## Arabidopsis thaliana At2g02510 NADH dehydrogenase [ubiquinone] 1 beta subcomplex subunit 3-A

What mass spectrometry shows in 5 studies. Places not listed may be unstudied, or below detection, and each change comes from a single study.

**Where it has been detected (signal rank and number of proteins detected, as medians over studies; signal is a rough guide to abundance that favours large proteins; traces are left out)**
* whole plant; rank 2300 of 10000 (1 study)
* seed; rank 3100 of 7800 (1 study)
* leaf; rank 2400 of 3700 (1 study)
* seedling; rank 4300 of 6800 (1 study)

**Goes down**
* lon1-1 mutant vs wild type Col-0 [8-day-old dark-grown seedlings of Arabidopsis thaliana]: 2.7-fold (n=3)